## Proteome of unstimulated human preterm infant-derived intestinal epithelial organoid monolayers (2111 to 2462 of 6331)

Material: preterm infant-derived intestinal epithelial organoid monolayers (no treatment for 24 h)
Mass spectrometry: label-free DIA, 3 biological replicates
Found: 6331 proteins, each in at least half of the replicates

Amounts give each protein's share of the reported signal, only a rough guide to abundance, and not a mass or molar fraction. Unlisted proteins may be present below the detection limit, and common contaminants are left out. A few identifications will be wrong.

MIA2 (Melanoma inhibitory activity protein 2) [Q96PC5]	39 ppm
YIPF3 (Protein YIPF3) [Q9GZM5]	39 ppm
MRPS5 (Small ribosomal subunit protein uS5m) [P82675]	39 ppm
RELA (Transcription factor p65) [Q04206]	39 ppm
UBXN4 (UBX domain-containing protein 4) [Q92575]	39 ppm
MRPL38 (Large ribosomal subunit protein mL38) [Q96DV4]	39 ppm
B4GALT1 (Beta-1,4-galactosyltransferase 1) [P15291]	39 ppm
FBP2/FBP1 (Fructose-1,6-bisphosphatase isozyme 2) [O00757]	39 ppm
GALNT12 (Polypeptide N-acetylgalactosaminyltransferase 12) [Q8IXK2]	39 ppm
LIN7A/LIN7C (Protein lin-7 homolog A) [O14910]	39 ppm
YBX1 (Y-box-binding protein 1) [P67809]	39 ppm
EIF2A (Eukaryotic translation initiation factor 2A) [Q9BY44]	39 ppm
FADS2 (Acyl-CoA 6-desaturase) [O95864]	39 ppm
UGT2A3 (UDP-glucuronosyltransferase 2A3) [Q6UWM9]	39 ppm
PMPCA (Mitochondrial-processing peptidase subunit alpha) [Q10713]	39 ppm
CC2D1A (Coiled-coil and C2 domain-containing protein 1A) [Q6P1N0]	39 ppm
GTPBP1 (GTP-binding protein 1) [O00178]	39 ppm
MGAM2 (Probable maltase-glucoamylase 2) [Q2M2H8]	38 ppm
PFKFB4 (6-phosphofructo-2-kinase/fructose-2,6-bisphosphatase 4) [Q16877]	38 ppm
NDUFAF2 (NADH dehydrogenase [ubiquinone] 1 alpha subcomplex assembly factor 2) [Q8N183]	38 ppm
MTX1 (Metaxin-1) [Q13505]	38 ppm
PTPN1 (Tyrosine-protein phosphatase non-receptor type 1) [P18031]	38 ppm
AAK1 (AP2-associated protein kinase 1) [Q2M2I8]	38 ppm
ACOT7 (Cytosolic acyl coenzyme A thioester hydrolase) [O00154]	38 ppm
CPSF6 (Cleavage and polyadenylation specificity factor subunit 6) [Q16630]	38 ppm
PCNP (PEST proteolytic signal-containing nuclear protein) [Q8WW12]	38 ppm
TOMM40L (Mitochondrial import receptor subunit TOM40B) [Q969M1]	38 ppm
TPP2 (Tripeptidyl-peptidase 2) [P29144]	38 ppm
ECHDC2 (Enoyl-CoA hydratase domain-containing protein 2, mitochondrial) [Q86YB7]	38 ppm
MAP7 (Ensconsin) [Q14244]	38 ppm
RBM42 (RNA-binding protein 42) [Q9BTD8]	38 ppm
ARHGDIB (Rho GDP-dissociation inhibitor 2) [P52566]	38 ppm
DNM1L (Dynamin-1-like protein) [O00429]	38 ppm
COG4 (Conserved oligomeric Golgi complex subunit 4) [Q9H9E3]	38 ppm
G3BP1 (Ras GTPase-activating protein-binding protein 1) [Q13283]	38 ppm
TMEM147 (BOS complex subunit TMEM147) [Q9BVK8]	38 ppm
CANT1 (Soluble calcium-activated nucleotidase 1) [Q8WVQ1]	38 ppm
SRC (Proto-oncogene tyrosine-protein kinase Src) [P12931]	38 ppm
UBE2Z (Ubiquitin-conjugating enzyme E2 Z) [Q9H832]	38 ppm
TRIM2 (Tripartite motif-containing protein 2) [Q9C040]	38 ppm
SF3A3 (Splicing factor 3A subunit 3) [Q12874]	38 ppm
GNL3 (Guanine nucleotide-binding protein-like 3) [Q9BVP2]	37 ppm
MRPS17 (Small ribosomal subunit protein uS17m) [Q9Y2R5]	37 ppm
THRAP3 (Thyroid hormone receptor-associated protein 3) [Q9Y2W1]	37 ppm
PHF5A (PHD finger-like domain-containing protein 5A) [Q7RTV0]	37 ppm
KATNAL2 (Katanin p60 ATPase-containing subunit A-like 2) [Q8IYT4]	37 ppm
CDCP1 (CUB domain-containing protein 1) [Q9H5V8]	37 ppm
ABR (Active breakpoint cluster region-related protein) [Q12979]	37 ppm
GLCE (D-glucuronyl C5-epimerase) [O94923]	37 ppm
OTC (Ornithine transcarbamylase, mitochondrial) [P00480]	37 ppm
PEX11B (Peroxisomal membrane protein 11B) [O96011]	37 ppm
TMEM245 (Transmembrane protein 245) [Q9H330]	37 ppm
SF3B4 (Splicing factor 3B subunit 4) [Q15427]	37 ppm
PCYT1A (Choline-phosphate cytidylyltransferase A) [P49585]	37 ppm
PARP1 (Poly [ADP-ribose] polymerase 1) [P09874]	37 ppm
SURF1 (Surfeit locus protein 1) [Q15526]	37 ppm
SNRNP40 (U5 small nuclear ribonucleoprotein 40 kDa protein) [Q96DI7]	37 ppm
GET4 (Golgi to ER traffic protein 4 homolog) [Q7L5D6]	37 ppm
MRPL15 (Large ribosomal subunit protein uL15m) [Q9P015]	37 ppm
DYNLT1 (Dynein light chain Tctex-type 1) [P63172]	37 ppm
ACAD10 (Acyl-CoA dehydrogenase family member 10) [Q6JQN1]	37 ppm
TUBG1 (Tubulin gamma-1 chain) [P23258]	37 ppm
ZMPSTE24 (CAAX prenyl protease 1 homolog) [O75844]	37 ppm
AMPD2 (AMP deaminase 2) [Q01433]	37 ppm
HLA-G (HLA class I histocompatibility antigen, alpha chain G) [P17693]	37 ppm
DAP3 (Small ribosomal subunit protein mS29) [P51398]	37 ppm
CNP (2',3'-cyclic-nucleotide 3'-phosphodiesterase) [P09543]	37 ppm
PSMD10 (26S proteasome non-ATPase regulatory subunit 10) [O75832]	37 ppm
SMARCA5 (SWI/SNF-related matrix-associated actin-dependent regulator of chromatin subfamily A member 5) [O60264]	37 ppm
DHRS1 (Dehydrogenase/reductase SDR family member 1) [Q96LJ7]	37 ppm
SNX3 (Sorting nexin-3) [O60493]	37 ppm
DUOX2 (Dual oxidase 2) [Q9NRD8]	37 ppm
COA3 (Cytochrome c oxidase assembly factor 3 homolog, mitochondrial) [Q9Y2R0]	37 ppm
CCNY (Cyclin-Y) [Q8ND76]	37 ppm
SCRN1 (Secernin-1) [Q12765]	37 ppm
PDCD5 (Programmed cell death protein 5) [O14737]	37 ppm
ATP8B1 (Phospholipid-transporting ATPase IC) [O43520]	37 ppm
ROCK2 (Rho-associated protein kinase 2) [O75116]	37 ppm
PTPRH (Receptor-type tyrosine-protein phosphatase H) [Q9HD43]	36 ppm
MRPS34 (Small ribosomal subunit protein mS34) [P82930]	36 ppm
HACD2 (Very-long-chain (3R)-3-hydroxyacyl-CoA dehydratase 2) [Q6Y1H2]	36 ppm
SRPRB (Signal recognition particle receptor subunit beta) [Q9Y5M8]	36 ppm
NUP133 (Nuclear pore complex protein Nup133) [Q8WUM0]	36 ppm
RAD21 (Double-strand-break repair protein rad21 homolog) [O60216]	36 ppm
VKORC1L1 (Vitamin K epoxide reductase complex subunit 1-like protein 1) [Q8N0U8]	36 ppm
ATXN2L (Ataxin-2-like protein) [Q8WWM7]	36 ppm
LIPA (Lysosomal acid lipase/cholesteryl ester hydrolase) [P38571]	36 ppm
PPP1R2 (Protein phosphatase inhibitor 2) [P41236]	36 ppm
ARL3 (ADP-ribosylation factor-like protein 3) [P36405]	36 ppm
HAGH (Hydroxyacylglutathione hydrolase, mitochondrial) [Q16775]	36 ppm
SEPTIN10 (Septin-10) [Q9P0V9]	36 ppm
TCIRG1 (V-type proton ATPase 116 kDa subunit a 3) [Q13488]	36 ppm
BANF1 (Barrier-to-autointegration factor) [O75531]	36 ppm
ADPRS (ADP-ribosylhydrolase ARH3) [Q9NX46]	36 ppm
LNPEP (Leucyl-cystinyl aminopeptidase) [Q9UIQ6]	36 ppm
MARK2 (Serine/threonine-protein kinase MARK2) [Q7KZI7]	36 ppm
MRPS23 (Small ribosomal subunit protein mS23) [Q9Y3D9]	36 ppm
KRAS (GTPase KRas) [P01116]	36 ppm
CKAP5 (Cytoskeleton-associated protein 5) [Q14008]	36 ppm
ACACB/ACACA (Acetyl-CoA carboxylase 2) [O00763]	36 ppm
TMEM87B (Transmembrane protein 87B) [Q96K49]	36 ppm
CYP20A1 (Cytochrome P450 20A1) [Q6UW02]	36 ppm
COX7C (Cytochrome c oxidase subunit 7C, mitochondrial) [P15954]	36 ppm
BAIAP2L1 (BAR/IMD domain-containing adapter protein 2-like 1) [Q9UHR4]	36 ppm
INPP1 (Inositol polyphosphate 1-phosphatase) [P49441]	36 ppm
GPS1 (COP9 signalosome complex subunit 1) [Q13098]	36 ppm
NUP205 (Nuclear pore complex protein Nup205) [Q92621]	36 ppm
PAFAH2 (Platelet-activating factor acetylhydrolase 2, cytoplasmic) [Q99487]	36 ppm
GCC2 (GRIP and coiled-coil domain-containing protein 2) [Q8IWJ2]	36 ppm
PIGT (GPI-anchor transamidase component PIGT) [Q969N2]	36 ppm
OSBP (Oxysterol-binding protein 1) [P22059]	36 ppm
PSMB9 (Proteasome subunit beta type-9) [P28065]	36 ppm
PLIN2 (Perilipin-2) [Q99541]	36 ppm
BCLAF1 (Bcl-2-associated transcription factor 1) [Q9NYF8]	36 ppm
CNOT1 (CCR4-NOT transcription complex subunit 1) [A5YKK6]	36 ppm
SLC37A4 (Glucose-6-phosphate exchanger SLC37A4) [O43826]	36 ppm
ANKS4B (Ankyrin repeat and SAM domain-containing protein 4B) [Q8N8V4]	36 ppm
PPP1R14D (Protein phosphatase 1 regulatory subunit 14D) [Q9NXH3]	36 ppm
RAB4A (Ras-related protein Rab-4A) [P20338]	36 ppm
STX4 (Syntaxin-4) [Q12846]	36 ppm
PM20D2 (Xaa-Arg dipeptidase) [Q8IYS1]	35 ppm
HMGB3 (High mobility group protein B3) [O15347]	35 ppm
CNPY3 (Protein canopy homolog 3) [Q9BT09]	35 ppm
AMT (Aminomethyltransferase, mitochondrial) [P48728]	35 ppm
SEL1L (Protein sel-1 homolog 1) [Q9UBV2]	35 ppm
VAV2 (Guanine nucleotide exchange factor VAV2) [P52735]	35 ppm
TOMM22 (Mitochondrial import receptor subunit TOM22 homolog) [Q9NS69]	35 ppm
AUP1 (Lipid droplet-regulating VLDL assembly factor AUP1) [Q9Y679]	35 ppm
DERA (Deoxyribose-phosphate aldolase) [Q9Y315]	35 ppm
SH3BP1 (SH3 domain-binding protein 1) [Q9Y3L3]	35 ppm
DDX23 (Probable ATP-dependent RNA helicase DDX23) [Q9BUQ8]	35 ppm
ZNF207 (BUB3-interacting and GLEBS motif-containing protein ZNF207) [O43670]	35 ppm
CRYBG1 (Beta/gamma crystallin domain-containing protein 1) [Q9Y4K1]	35 ppm
NUP88 (Nuclear pore complex protein Nup88) [Q99567]	35 ppm
AIFM2 (Ferroptosis suppressor protein 1) [Q9BRQ8]	35 ppm
CTSS (Cathepsin S) [P25774]	35 ppm
TNPO1 (Transportin-1) [Q92973]	35 ppm
PABPC4 (Polyadenylate-binding protein 4) [Q13310]	35 ppm
COL4A1 (Collagen alpha-1(IV) chain) [P02462]	35 ppm
EDC4 (Enhancer of mRNA-decapping protein 4) [Q6P2E9]	35 ppm
FAM3D (Protein FAM3D) [Q96BQ1]	35 ppm
STRN (Striatin) [O43815]	35 ppm
DIABLO (Diablo IAP-binding mitochondrial protein) [Q9NR28]	35 ppm
ABCB6 (ATP-binding cassette sub-family B member 6) [Q9NP58]	35 ppm
TUBAL3 (Tubulin alpha chain-like 3) [A6NHL2]	35 ppm
NR2F6 (Nuclear receptor subfamily 2 group F member 6) [P10588]	35 ppm
PEX3 (Peroxisomal biogenesis factor 3) [P56589]	35 ppm
OAS1 (2'-5'-oligoadenylate synthase 1) [P00973]	35 ppm
SLC17A5 (Sialin) [Q9NRA2]	35 ppm
ACOT8 (Acyl-coenzyme A thioesterase 8) [O14734]	35 ppm
DARS2 (Aspartate--tRNA ligase, mitochondrial) [Q6PI48]	35 ppm
EXOC2 (Exocyst complex component 2) [Q96KP1]	35 ppm
PIGK (GPI-anchor transamidase) [Q92643]	35 ppm
CLYBL (Citramalyl-CoA lyase, mitochondrial) [Q8N0X4]	35 ppm
SLC25A22 (Mitochondrial glutamate carrier 1) [Q9H936]	35 ppm
ARAF (Serine/threonine-protein kinase A-Raf) [P10398]	35 ppm
CEMIP2 (Cell surface hyaluronidase CEMIP2) [Q9UHN6]	34 ppm
HIP1R (Huntingtin-interacting protein 1-related protein) [O75146]	34 ppm
AIG1 (Androgen-induced gene 1 protein) [Q9NVV5]	34 ppm
PNN (Pinin) [Q9H307]	34 ppm
NAA15 (N-alpha-acetyltransferase 15, NatA auxiliary subunit) [Q9BXJ9]	34 ppm
MAN2C1 (Alpha-mannosidase 2C1) [Q9NTJ4]	34 ppm
PRSS23 (Serine protease 23) [O95084]	34 ppm
SLC4A4 (Electrogenic sodium bicarbonate cotransporter 1) [Q9Y6R1]	34 ppm
LUC7L2 (Putative RNA-binding protein Luc7-like 2) [Q9Y383]	34 ppm
RBM12 (RNA-binding protein 12) [Q9NTZ6]	34 ppm
TAOK1/TAOK3 (Serine/threonine-protein kinase TAO1) [Q7L7X3]	34 ppm
PLSCR1 (Phospholipid scramblase 1) [O15162]	34 ppm
MRPL22 (Large ribosomal subunit protein uL22m) [Q9NWU5]	34 ppm
ARFGAP2 (ADP-ribosylation factor GTPase-activating protein 2) [Q8N6H7]	34 ppm
COQ5 (2-methoxy-6-polyprenyl-1,4-benzoquinol methylase, mitochondrial) [Q5HYK3]	34 ppm
SEC61G (Protein transport protein Sec61 subunit gamma) [P60059]	34 ppm
CDC5L (Cell division cycle 5-like protein) [Q99459]	34 ppm
CPNE1 (Copine-1) [Q99829]	34 ppm
TPR (Nucleoprotein TPR) [P12270]	34 ppm
RAB27B (Ras-related protein Rab-27B) [O00194]	34 ppm
TMEM68 (DGAT1/2-independent enzyme synthesizing storage lipids) [Q96MH6]	34 ppm
TMED1 (Transmembrane emp24 domain-containing protein 1) [Q13445]	34 ppm
PUDP (Pseudouridine-5'-phosphatase) [Q08623]	34 ppm
TMEM214 (Transmembrane protein 214) [Q6NUQ4]	34 ppm
SEPHS1 (Selenide, water dikinase 1) [P49903]	34 ppm
PSPC1 (Paraspeckle component 1) [Q8WXF1]	34 ppm
FAH (Fumarylacetoacetase) [P16930]	34 ppm
RAC2 (Ras-related C3 botulinum toxin substrate 2) [P15153]	34 ppm
OXA1L (Mitochondrial inner membrane protein OXA1L) [Q15070]	34 ppm
CRACD (Capping protein-inhibiting regulator of actin dynamics) [Q6ZU35]	34 ppm
SF3A2 (Splicing factor 3A subunit 2) [Q15428]	34 ppm
KALRN (Kalirin) [O60229]	34 ppm
TBC1D23 (TBC1 domain family member 23) [Q9NUY8]	34 ppm
ACE2 (Angiotensin-converting enzyme 2) [Q9BYF1]	34 ppm
SMU1 (WD40 repeat-containing protein SMU1) [Q2TAY7]	34 ppm
NPLOC4 (Nuclear protein localization protein 4 homolog) [Q8TAT6]	34 ppm
EIF5B (Eukaryotic translation initiation factor 5B) [O60841]	34 ppm
SMN1 (Survival motor neuron protein) [Q16637]	34 ppm
ADAM9 (Disintegrin and metalloproteinase domain-containing protein 9) [Q13443]	34 ppm
CYTH2 (Cytohesin-2) [Q99418]	34 ppm
LANCL1 (Glutathione S-transferase LANCL1) [O43813]	34 ppm
STAU1 (Double-stranded RNA-binding protein Staufen homolog 1) [O95793]	34 ppm
SNX5 (Sorting nexin-5) [Q9Y5X3]	34 ppm
MAIP1 (m-AAA protease-interacting protein 1, mitochondrial) [Q8WWC4]	34 ppm
UVRAG (UV radiation resistance-associated gene protein) [Q9P2Y5]	34 ppm
PKLR (Pyruvate kinase PKLR) [P30613]	33 ppm
EPS15 (Epidermal growth factor receptor substrate 15) [P42566]	33 ppm
PLEKHG3 (Pleckstrin homology domain-containing family G member 3) [A1L390]	33 ppm
TMEM70 (Transmembrane protein 70, mitochondrial) [Q9BUB7]	33 ppm
SARS2 (Serine--tRNA ligase, mitochondrial) [Q9NP81]	33 ppm
UBA5 (Ubiquitin-like modifier-activating enzyme 5) [Q9GZZ9]	33 ppm
PALM3 (Paralemmin-3) [A6NDB9]	33 ppm
DDX19A/DDX19B (ATP-dependent RNA helicase DDX19A) [Q9NUU7]	33 ppm
MRPS28 (Small ribosomal subunit protein bS1m) [Q9Y2Q9]	33 ppm
ALG2 (Alpha-1,3/1,6-mannosyltransferase ALG2) [Q9H553]	33 ppm
RTKN (Rhotekin) [Q9BST9]	33 ppm
ATP2C1 (Calcium-transporting ATPase type 2C member 1) [P98194]	33 ppm
KDM1A (Lysine-specific histone demethylase 1A) [O60341]	33 ppm
ARFIP2 (Arfaptin-2) [P53365]	33 ppm
ASCC1 (Activating signal cointegrator 1 complex subunit 1) [Q8N9N2]	33 ppm
CARM1 (Histone-arginine methyltransferase CARM1) [Q86X55]	33 ppm
HDHD2 (Haloacid dehalogenase-like hydrolase domain-containing protein 2) [Q9H0R4]	33 ppm
COPS4 (COP9 signalosome complex subunit 4) [Q9BT78]	33 ppm
GGH (Gamma-glutamyl hydrolase) [Q92820]	33 ppm
SF3A1 (Splicing factor 3A subunit 1) [Q15459]	33 ppm
SART3 (Spliceosome associated factor 3, U4/U6 recycling protein) [Q15020]	33 ppm
SLC15A1 (Solute carrier family 15 member 1) [P46059]	33 ppm
CDS1 (Phosphatidate cytidylyltransferase 1) [Q92903]	33 ppm
CA13 (Carbonic anhydrase 13) [Q8N1Q1]	33 ppm
OPLAH (5-oxoprolinase) [O14841]	33 ppm
COQ9 (Ubiquinone biosynthesis protein COQ9, mitochondrial) [O75208]	33 ppm
ABRAXAS2 (BRISC complex subunit Abraxas 2) [Q15018]	33 ppm
PSPH (Phosphoserine phosphatase) [P78330]	33 ppm
VBP1 (Prefoldin subunit 3) [P61758]	33 ppm
MEAK7 (MTOR-associated protein MEAK7) [Q6P9B6]	33 ppm
SFXN2 (Sideroflexin-2) [Q96NB2]	33 ppm
MRPL50 (Large ribosomal subunit protein mL50) [Q8N5N7]	32 ppm
GFER (FAD-linked sulfhydryl oxidase ALR) [P55789]	32 ppm
STIM1 (Stromal interaction molecule 1) [Q13586]	32 ppm
SLC25A15 (Mitochondrial ornithine transporter 1) [Q9Y619]	32 ppm
SLC44A1 (Choline transporter-like protein 1) [Q8WWI5]	32 ppm
PRUNE1 (Exopolyphosphatase PRUNE1) [Q86TP1]	32 ppm
NRAS (GTPase NRas) [P01111]	32 ppm
SMPD3 (Sphingomyelin phosphodiesterase 3) [Q9NY59]	32 ppm
LDLR (Low-density lipoprotein receptor) [P01130]	32 ppm
PSAP (Prosaposin) [P07602]	32 ppm
NDUFV3 (NADH dehydrogenase [ubiquinone] flavoprotein 3, mitochondrial) [P56181]	32 ppm
NECAP2 (Adaptin ear-binding coat-associated protein 2) [Q9NVZ3]	32 ppm
PAK3/PAK1 (Serine/threonine-protein kinase PAK 3) [O75914]	32 ppm
CNBP (CCHC-type zinc finger nucleic acid binding protein) [P62633]	32 ppm
GBA1 (Lysosomal acid glucosylceramidase) [P04062]	32 ppm
OSBPL9 (Oxysterol-binding protein-related protein 9) [Q96SU4]	32 ppm
SRSF6 (Serine/arginine-rich splicing factor 6) [Q13247]	32 ppm
COG2 (Conserved oligomeric Golgi complex subunit 2) [Q14746]	32 ppm
SGK2 (Serine/threonine-protein kinase Sgk2) [Q9HBY8]	32 ppm
NFU1 (NFU1 iron-sulfur cluster scaffold homolog, mitochondrial) [Q9UMS0]	32 ppm
MIEN1 (Migration and invasion enhancer 1) [Q9BRT3]	32 ppm
EXOC7 (Exocyst complex component 7) [Q9UPT5]	32 ppm
GCLC (Glutamate--cysteine ligase catalytic subunit) [P48506]	32 ppm
SYNRG (Synergin gamma) [Q9UMZ2]	32 ppm
CIAO2A (Cytosolic iron-sulfur assembly component 2A) [Q9H5X1]	32 ppm
TMEM30B (Cell cycle control protein 50B) [Q3MIR4]	32 ppm
WDR11 (WD repeat-containing protein 11) [Q9BZH6]	32 ppm
RABGGTA (Geranylgeranyl transferase type-2 subunit alpha) [Q92696]	32 ppm
PPAT (Amidophosphoribosyltransferase) [Q06203]	32 ppm
BCL10 (B-cell lymphoma/leukemia 10) [O95999]	32 ppm
MAP2K3 (Dual specificity mitogen-activated protein kinase kinase 3) [P46734]	32 ppm
MGAT4A (Alpha-1,3-mannosyl-glycoprotein 4-beta-N-acetylglucosaminyltransferase A) [Q9UM21]	32 ppm
SCAMP4 (Secretory carrier-associated membrane protein 4) [Q969E2]	32 ppm
SLC1A5 (Neutral amino acid transporter B(0)) [Q15758]	32 ppm
CIAO1 (Probable cytosolic iron-sulfur protein assembly protein CIAO1) [O76071]	32 ppm
NDUFA7 (NADH dehydrogenase [ubiquinone] 1 alpha subcomplex subunit 7) [O95182]	32 ppm
PEF1 (Peflin) [Q9UBV8]	32 ppm
P2RX4 (P2X purinoceptor 4) [Q99571]	31 ppm
RAB3GAP2 (Rab3 GTPase-activating protein non-catalytic subunit) [Q9H2M9]	31 ppm
TMX2 (Thioredoxin-related transmembrane protein 2) [Q9Y320]	31 ppm
NDUFAF3 (NADH dehydrogenase [ubiquinone] 1 alpha subcomplex assembly factor 3) [Q9BU61]	31 ppm
PFKM (ATP-dependent 6-phosphofructokinase, muscle type) [P08237]	31 ppm
RAB6B (Ras-related protein Rab-6B) [Q9NRW1]	31 ppm
COPG2 (Coatomer subunit gamma-2) [Q9UBF2]	31 ppm
ATG7 (Ubiquitin-like modifier-activating enzyme ATG7) [O95352]	31 ppm
SCARB1 (Scavenger receptor class B member 1) [Q8WTV0]	31 ppm
MCCC2 (Methylcrotonoyl-CoA carboxylase beta chain, mitochondrial) [Q9HCC0]	31 ppm
FAM13A (Protein FAM13A) [O94988]	31 ppm
GATM (Glycine amidinotransferase, mitochondrial) [P50440]	31 ppm
POFUT1 (GDP-fucose protein O-fucosyltransferase 1) [Q9H488]	31 ppm
TMF1 (TATA element modulatory factor) [P82094]	31 ppm
SRSF11 (Serine/arginine-rich splicing factor 11) [Q05519]	31 ppm
SEC16A (Protein transport protein Sec16A) [O15027]	31 ppm
ARHGAP35 (Rho GTPase-activating protein 35) [Q9NRY4]	31 ppm
HOOK1 (Protein Hook homolog 1) [Q9UJC3]	31 ppm
SCO2 (Protein SCO2 homolog, mitochondrial) [O43819]	31 ppm
RABIF (Guanine nucleotide exchange factor MSS4) [P47224]	31 ppm
ADPGK (ADP-dependent glucokinase) [Q9BRR6]	31 ppm
MAN1A1 (Mannosyl-oligosaccharide 1,2-alpha-mannosidase IA) [P33908]	31 ppm
PAIP1 (Polyadenylate-binding protein-interacting protein 1) [Q9H074]	31 ppm
TAOK3 (Serine/threonine-protein kinase TAO3) [Q9H2K8]	31 ppm
SLTM (SAFB-like transcription modulator) [Q9NWH9]	31 ppm
ARSL (Arylsulfatase L) [P51690]	31 ppm
RFT1 (Man(5)GlcNAc(2)-PP-dolichol translocation protein RFT1) [Q96AA3]	31 ppm
ATL2 (Atlastin-2) [Q8NHH9]	31 ppm
GTF2I (General transcription factor II-I) [P78347]	31 ppm
SELENOT (Thioredoxin reductase-like selenoprotein T) [P62341]	31 ppm
DHRS7B (Dehydrogenase/reductase SDR family member 7B) [Q6IAN0]	31 ppm
PCNA (Proliferating cell nuclear antigen) [P12004]	31 ppm
SLC6A19 (Sodium-dependent neutral amino acid transporter B(0)AT1) [Q695T7]	31 ppm
MACROD1 (ADP-ribose glycohydrolase MACROD1) [Q9BQ69]	31 ppm
FTH1 (Ferritin heavy chain) [P02794]	31 ppm
SLC33A1 (Acetyl-coenzyme A transporter 1) [O00400]	31 ppm
NENF (Neudesin) [Q9UMX5]	31 ppm
SYVN1 (E3 ubiquitin-protein ligase synoviolin) [Q86TM6]	31 ppm
ALDH16A1 (Aldehyde dehydrogenase family 16 member A1) [Q8IZ83]	30 ppm
EFL1 (Elongation factor-like GTPase 1) [Q7Z2Z2]	30 ppm
ANO6 (Anoctamin-6) [Q4KMQ2]	30 ppm
SUPT16H (FACT complex subunit SPT16) [Q9Y5B9]	30 ppm
PPP4R1 (Serine/threonine-protein phosphatase 4 regulatory subunit 1) [Q8TF05]	30 ppm
NPC1 (NPC intracellular cholesterol transporter 1) [O15118]	30 ppm
DPP9 (Dipeptidyl peptidase 9) [Q86TI2]	30 ppm
CDS2 (Phosphatidate cytidylyltransferase 2) [O95674]	30 ppm
NAAA (N-acylethanolamine-hydrolyzing acid amidase) [Q02083]	30 ppm
STXBP5 (Syntaxin-binding protein 5) [Q5T5C0]	30 ppm
FDX1 (Adrenodoxin, mitochondrial) [P10109]	30 ppm
BIRC6 (Dual E2 ubiquitin-conjugating enzyme/E3 ubiquitin-protein ligase BIRC6) [Q9NR09]	30 ppm
OGA (Protein O-GlcNAcase) [O60502]	30 ppm
FUCA2 (Plasma alpha-L-fucosidase) [Q9BTY2]	30 ppm
SDHD (Succinate dehydrogenase [ubiquinone] cytochrome b small subunit, mitochondrial) [O14521]	30 ppm
HSD17B7 (3-keto-steroid reductase/17-beta-hydroxysteroid dehydrogenase 7) [P56937]	30 ppm
SMAP1 (Stromal membrane-associated protein 1) [Q8IYB5]	30 ppm
SEMA4B (Semaphorin-4B) [Q9NPR2]	30 ppm
TMEM14C (Transmembrane protein 14C) [Q9P0S9]	30 ppm
CTSC (Dipeptidyl peptidase 1) [P53634]	30 ppm
OPA3 (Optic atrophy 3 protein) [Q9H6K4]	30 ppm
SRSF4 (Serine/arginine-rich splicing factor 4) [Q08170]	30 ppm
EGLN1 (Egl nine homolog 1) [Q9GZT9]	30 ppm
TNIK (TRAF2 and NCK-interacting protein kinase) [Q9UKE5]	30 ppm
ALDH5A1 (Succinate-semialdehyde dehydrogenase, mitochondrial) [P51649]	30 ppm
DCTD (Deoxycytidylate deaminase) [P32321]	30 ppm
KPNA3 (Importin subunit alpha-4) [O00505]	30 ppm
FNDC3A (Fibronectin type-III domain-containing protein 3A) [Q9Y2H6]	30 ppm
TMEM45B (Transmembrane protein 45B) [Q96B21]	30 ppm
YIPF2 (Protein YIPF2) [Q9BWQ6]	30 ppm
POLDIP2 (Polymerase delta-interacting protein 2) [Q9Y2S7]	30 ppm
YIF1A (Protein YIF1A) [O95070]	30 ppm
A1CF (APOBEC1 complementation factor) [Q9NQ94]	30 ppm
TMEM181 (Transmembrane protein 181) [Q9P2C4]	30 ppm
TMEM115 (Transmembrane protein 115) [Q12893]	30 ppm
RABAC1 (Prenylated Rab acceptor protein 1) [Q9UI14]	30 ppm
SAE1 (SUMO-activating enzyme subunit 1) [Q9UBE0]	30 ppm
ANO10 (Anoctamin-10) [Q9NW15]	30 ppm
CTNNBL1 (Beta-catenin-like protein 1) [Q8WYA6]	30 ppm
ERGIC3 (Endoplasmic reticulum-Golgi intermediate compartment protein 3) [Q9Y282]	30 ppm
PPP4C (Serine/threonine-protein phosphatase 4 catalytic subunit) [P60510]	30 ppm
RANBP2 (E3 SUMO-protein ligase RanBP2) [P49792]	30 ppm
MINDY1 (Ubiquitin carboxyl-terminal hydrolase MINDY-1) [Q8N5J2]	30 ppm
ITPRID2 (Protein ITPRID2) [P28290]	30 ppm
MRPS6 (Small ribosomal subunit protein bS6m) [P82932]	30 ppm